== St3gal5 (Lactosylceramide alpha-2,3-sialyltransferase) in Rattus norvegicus ==

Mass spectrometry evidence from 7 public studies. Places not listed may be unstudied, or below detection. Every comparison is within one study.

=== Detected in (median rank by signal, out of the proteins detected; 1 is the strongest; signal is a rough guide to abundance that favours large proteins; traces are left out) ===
- glomerulus	rank 2400 of 6200 (1 study)
- heart	rank 3000 of 6700 (1 study)
- kidney tubules	rank 3900 of 5900 (1 study)
- left ventricle	rank 3700 of 5400 (1 study)
- right atrium	rank 3900 of 5700 (1 study)
- neurointermediate lobe of pituitary	rank 4400 of 7000 (1 study)
- INS-1E cells	rank 6600 of 10000 (1 study)

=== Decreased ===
- rat INS-1E insulinoma cells; thapsigargin 200 nM (16 h) vs untreated: 1.5-fold (n=2)
- rat INS-1E insulinoma cells; thapsigargin 200 nM (24 h) vs untreated: 1.7-fold (n=2)
- membrane-enriched fraction of rat L6 myoblast cell line differentiated into myotubes; 1 day of differentiation vs undifferentiated myoblasts: 1.3-fold (n=3)
- membrane-enriched fraction of rat L6 myoblast cell line differentiated into myotubes; 3 days of differentiation vs undifferentiated myoblasts: 3.3-fold (n=3)
- membrane-enriched fraction of rat L6 myoblast cell line differentiated into myotubes; 7-day myotubes vs undifferentiated myoblasts: 6.4-fold (n=3)

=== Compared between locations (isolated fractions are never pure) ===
- Rattus norvegicus INS-1E cells; membrane fraction vs total lysate: 1.7-fold higher (n=3)
- Rattus norvegicus; tubules vs glomeruli, after ex vivo perifusion: 3.6-fold lower (n=3)